== Protein content of proliferating human IMR90 lung fibroblasts (whole-cell lysate) (rows 1–212 of 8087) ==

IMR90 is a line of fibroblasts taken from human embryonic lung. It is a standard model of replicative senescence: the cells stop dividing permanently after many rounds of division in culture. This lysate comes from early-passage cells that were still proliferating, and it served as the input material for an anti-SUMO2/3 immunoprecipitation.

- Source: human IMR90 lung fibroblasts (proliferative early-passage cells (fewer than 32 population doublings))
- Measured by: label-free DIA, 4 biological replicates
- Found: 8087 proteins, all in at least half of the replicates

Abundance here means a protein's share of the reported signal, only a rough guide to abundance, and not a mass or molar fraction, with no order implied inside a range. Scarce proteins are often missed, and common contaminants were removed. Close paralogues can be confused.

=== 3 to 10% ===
gene	accession	protein_name
ACTG1	K7EM38	Actin, cytoplasmic 2

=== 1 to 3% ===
symbol	protein_id	description
ACTB	A0A2R8Y793	Actin beta
EEF1A1	P68104	Elongation factor 1-alpha 1
GAPDH	P04406	Glyceraldehyde-3-phosphate dehydrogenase
H2AX	P16104	Histone H2AX
H3C1/H3-4/H3C15	P68431	Histone H3.1
H4C1	P62805	Histone H4
TUBB6	Q9BUF5	Tubulin beta-6 chain
VIM	P08670	Vimentin

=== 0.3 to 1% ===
gene	accession	protein
AHNAK	Q09666	Neuroblast differentiation-associated protein AHNAK
ANXA2	P07355	Annexin A2
ANXA5	P08758	Annexin A5
CFL1	P23528	Cofilin-1
ENO1	P06733	Alpha-enolase
H2BC12L	P57053	Histone H2B type F-S
HSP90AA1	P07900	Heat shock protein HSP 90-alpha
HSP90AB1	P08238	Heat shock protein HSP 90-beta
HSPA5	P11021	Endoplasmic reticulum chaperone BiP
HSPA8	P11142	Heat shock cognate 71 kDa protein
LDHA	P00338	L-lactate dehydrogenase A chain
LGALS1	P09382	Galectin-1
PFN1	P07737	Profilin-1
PKM	A0A8V8TNX9	Pyruvate kinase
TPM3	P06753	Tropomyosin alpha-3 chain
TUBA1C	Q9BQE3	Tubulin alpha-1C chain
TUBB	Q5JP53	Tubulin beta chain
TUBB3	Q13509	Tubulin beta-3 chain
UBA52	M0R2S1	Ubiquitin-ribosomal protein eL40 fusion protein
UBB/UBC	P0CG47	Polyubiquitin-B
YWHAE	P62258	14-3-3 protein epsilon

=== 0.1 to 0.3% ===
gene	protein_id	protein
ACTN1	A0A804HKE2	Actinin alpha 1
ACTN4	O43707	Alpha-actinin-4
ALDOA	P04075	Fructose-bisphosphate aldolase A
ANKFY1	Q9P2R3	Rabankyrin-5
ANXA1	P04083	Annexin A1
ARF4	P18085	ADP-ribosylation factor 4
ATP5F1B	P06576	ATP synthase F(1) complex subunit beta, mitochondrial
CALR	P27797	Calreticulin
CAP1	Q01518	Adenylyl cyclase-associated protein 1
CD63	P08962	CD63 antigen
CLIC1	O00299	Chloride intracellular channel protein 1
CLIC4	Q9Y696	Chloride intracellular channel protein 4
COL1A1	P02452	Collagen alpha-1(I) chain
DHX9	Q08211	ATP-dependent RNA helicase A
EEF1B2	P24534	Elongation factor 1-beta
EEF1G	P26641	Elongation factor 1-gamma
EEF2	P13639	Elongation factor 2
EIF4A1	P60842	Eukaryotic initiation factor 4A-I
EIF4A3	P38919	Eukaryotic initiation factor 4A-III
EIF5A	P63241	Eukaryotic translation initiation factor 5A-1
FLNA	P21333	Filamin-A
FLNC	Q14315	Filamin-C
FSCN1	Q16658	Fascin
GSTO1	P78417	Glutathione S-transferase omega-1
GSTP1	P09211	Glutathione S-transferase P
H1-1	Q02539	Histone H1.1
H1-2	P16403	Histone H1.2
H1-5	P16401	Histone H1.5
H2AC11/H2AC12/H2AC14/…	P0C0S8	Histone H2A type 1
HNRNPA1	P09651	Heterogeneous nuclear ribonucleoprotein A1
HNRNPA2B1	P22626	Heterogeneous nuclear ribonucleoproteins A2/B1
HNRNPC	P07910	Heterogeneous nuclear ribonucleoproteins C1/C2
HNRNPD	Q14103	Heterogeneous nuclear ribonucleoprotein D0
HNRNPK	P61978	Heterogeneous nuclear ribonucleoprotein K
HSP90B1	P14625	Endoplasmin
HSPA4	P34932	Heat shock 70 kDa protein 4
HSPB1	P04792	Heat shock protein beta-1
HSPD1	P10809	60 kDa heat shock protein, mitochondrial
IARS1	P41252	Isoleucine--tRNA ligase, cytoplasmic
ITGB1	E7EUI6	Integrin beta
KRT19	P08727	Keratin, type I cytoskeletal 19
LDHB	P07195	L-lactate dehydrogenase B chain
LMNA	P02545	Prelamin-A/C
MSN	P26038	Moesin
MYH9	P35579	Myosin-9
MYL6	P60660	Myosin light polypeptide 6
MYL6B	P14649	Myosin light chain 6B
NDUFS7	O75251	NADH dehydrogenase [ubiquinone] iron-sulfur protein 7, mitochondrial
NME1	P15531	Nucleoside diphosphate kinase A
NPM1	P06748	Nucleophosmin
P4HB	P07237	Protein disulfide-isomerase
PCBP2	Q15366	Poly(rC)-binding protein 2
PLGRKT	Q9HBL7	Plasminogen receptor (KT)
PPIA	P62937	Peptidyl-prolyl cis-trans isomerase A
PPIB	P23284	Peptidyl-prolyl cis-trans isomerase B
PPOX	P50336	Protoporphyrinogen oxidase
PRDX1	Q06830	Peroxiredoxin-1
PRDX2	P32119	Peroxiredoxin-2
PRDX4	Q13162	Peroxiredoxin-4
PRDX6	P30041	Peroxiredoxin-6
PREP	P48147	Prolyl endopeptidase
RAB10	P61026	Ras-related protein Rab-10
RACK1	P63244	Small ribosomal subunit protein RACK1
RAN	P62826	GTP-binding nuclear protein Ran
RPL10A	P62906	Large ribosomal subunit protein uL1
RPL11	P62913	Large ribosomal subunit protein uL5
RPL12	P30050	Large ribosomal subunit protein uL11
RPL13	P26373	Large ribosomal subunit protein eL13
RPL13A	P40429	Large ribosomal subunit protein uL13
RPL18A	Q02543	Large ribosomal subunit protein eL20
RPL27A	P46776	Large ribosomal subunit protein uL15
RPL3	P39023	Large ribosomal subunit protein uL3
RPL4	P36578	Large ribosomal subunit protein uL4
RPL7	P18124	Large ribosomal subunit protein uL30
RPL7A	P62424	Large ribosomal subunit protein eL8
RPLP0	F8VWS0	60S acidic ribosomal protein P0
RPS11	P62280	Small ribosomal subunit protein uS17
RPS13	P62277	Small ribosomal subunit protein uS15
RPS14	P62263	Small ribosomal subunit protein uS11
RPS15A	P62244	Small ribosomal subunit protein uS8
RPS16	P62249	Small ribosomal subunit protein uS9
RPS20	P60866	Small ribosomal subunit protein uS10
RPS25	P62851	Small ribosomal subunit protein eS25
RPS3	P23396	Small ribosomal subunit protein uS3
RPS3A	P61247	Small ribosomal subunit protein eS1
RPS4X	P62701	Small ribosomal subunit protein eS4, X isoform
RPSA	P08865	Small ribosomal subunit protein uS2
RTN4	Q9NQC3	Reticulon-4
S100A10	P60903	Protein S100-A10
SERPINH1	P50454	Serpin H1
SLC25A6	P12236	ADP/ATP translocase 3
TAGLN	Q01995	Transgelin
TAGLN2	P37802	Transgelin-2
TKT	P29401	Transketolase
TPI1	P60174	Triosephosphate isomerase
TPM2	P07951	Tropomyosin beta chain
TPT1	P13693	Translationally-controlled tumor protein
TUBB4A	P04350	Tubulin beta-4A chain
TUBB4B	P68371	Tubulin beta-4B chain
TXN	P10599	Thioredoxin
UCHL1	P09936	Ubiquitin carboxyl-terminal hydrolase isozyme L1
YWHAQ	P27348	14-3-3 protein theta
YWHAZ	P63104	14-3-3 protein zeta/delta

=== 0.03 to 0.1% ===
gene_name	accession	description
AKR1B1	P15121	Aldo-keto reductase family 1 member B1
ANXA6	P08133	Annexin A6
ARPC4	P59998	Actin-related protein 2/3 complex subunit 4
ATP5F1A	P25705	ATP synthase F(1) complex subunit alpha, mitochondrial
CALD1	Q05682	Caldesmon
CALU	O43852	Calumenin
CANX	P27824	Calnexin
CAPZA1	P52907	F-actin-capping protein subunit alpha-1
CAV1	Q03135	Caveolin-1
CAVIN1	Q6NZI2	Caveolae-associated protein 1
CD44	P16070	CD44 antigen
CKAP4	Q07065	Cytoskeleton-associated protein 4
CLTC	A0A8V8TR47	Clathrin heavy chain
CNN3	Q15417	Calponin-3
CORO1C	Q9ULV4	Coronin-1C
COTL1	Q14019	Coactosin-like protein
CSE1L	P55060	Exportin-2
DDX39B	Q13838	Spliceosome RNA helicase DDX39B
DDX5	P17844	Probable ATP-dependent RNA helicase DDX5
EEF1D	P29692	Elongation factor 1-delta
EHD2	Q9NZN4	EH domain-containing protein 2
ESYT1	Q9BSJ8	Extended synaptotagmin-1
EZR	P15311	Ezrin
G3BP1	Q13283	Ras GTPase-activating protein-binding protein 1
H2BC26	Q8N257	Histone H2B type 3-B
H3BNC9	H3BNC9	Cytoplasmic polyadenylation element-binding protein 1
HNRNPH1	P31943	Heterogeneous nuclear ribonucleoprotein H
HNRNPL	P14866	Heterogeneous nuclear ribonucleoprotein L
HNRNPU	Q00839	Heterogeneous nuclear ribonucleoprotein U
HSPE1	P61604	10 kDa heat shock protein, mitochondrial
LAMP1	P11279	Lysosome-associated membrane glycoprotein 1
LASP1	Q14847	LIM and SH3 domain protein 1
MRTFB	Q9ULH7	Myocardin-related transcription factor B
MYL9	P24844	Myosin regulatory light polypeptide 9
NCL	P19338	Nucleolin
NME2P1	O60361	Putative nucleoside diphosphate kinase
PARK7	Q99497	Parkinson disease protein 7
PCBP1	Q15365	Poly(rC)-binding protein 1
PDIA3	P30101	Protein disulfide-isomerase A3
PGAM1	P18669	Phosphoglycerate mutase 1
PGK1	P00558	Phosphoglycerate kinase 1
RAB12	A0A3B3ITT1	Ras-related protein Rab-12
RAB7A	P51149	Ras-related protein Rab-7a
RALGAPA2	Q2PPJ7	Ral GTPase-activating protein subunit alpha-2
RHOA	P61586	Transforming protein RhoA
RPL14	P50914	Large ribosomal subunit protein eL14
RPL17	P18621	Large ribosomal subunit protein uL22
RPL18	Q07020	Large ribosomal subunit protein eL18
RPL19	P84098	Large ribosomal subunit protein eL19
RPL22	P35268	Large ribosomal subunit protein eL22
RPL23	P62829	Large ribosomal subunit protein uL14
RPL23A	P62750	Large ribosomal subunit protein uL23
RPL24	P83731	Large ribosomal subunit protein eL24
RPL26	P61254	Large ribosomal subunit protein uL24
RPL27	P61353	Large ribosomal subunit protein eL27
RPL31	P62899	Large ribosomal subunit protein eL31
RPL8	P62917	Large ribosomal subunit protein uL2
RPL9	P32969	Large ribosomal subunit protein uL6
RPLP2	P05387	Large ribosomal subunit protein P2
RPS12	P25398	Small ribosomal subunit protein eS12
RPS18	P62269	Small ribosomal subunit protein uS13
RPS19	P39019	Small ribosomal subunit protein eS19
RPS2	P15880	Small ribosomal subunit protein uS5
RPS23	P62266	Small ribosomal subunit protein uS12
RPS6	P62753	Small ribosomal subunit protein eS6
RPS7	P62081	Small ribosomal subunit protein eS7
RPS8	P62241	Small ribosomal subunit protein eS8
RPS9	P46781	Small ribosomal subunit protein uS4
S100A6	P06703	Protein S100-A6
SFPQ	P23246	Splicing factor, proline- and glutamine-rich
SYNCRIP	O60506	Heterogeneous nuclear ribonucleoprotein Q
TLN1	Q9Y490	Talin-1
TPM4	P67936	Tropomyosin alpha-4 chain
VCL	P18206	Vinculin
VCP	P55072	Transitional endoplasmic reticulum ATPase
WDR1	O75083	WD repeat-containing protein 1
XRCC5	P13010	X-ray repair cross-complementing protein 5
ZC3H11A	O75152	Zinc finger CCCH domain-containing protein 11A
ZYX	Q15942	Zyxin

Cytoskeletal proteins rank highest, including cytoplasmic actin, vimentin and tubulins, as expected for a mesenchymal cell. Core histones, glycolytic enzymes and the main cytosolic and ER chaperones (HSP90, BiP, endoplasmin, calreticulin) complete the top of the list. Values are each protein's share of the total protein signal, not absolute amounts. The four replicates are cultures split from one thawed aliquot of a single culture line, not independent individuals.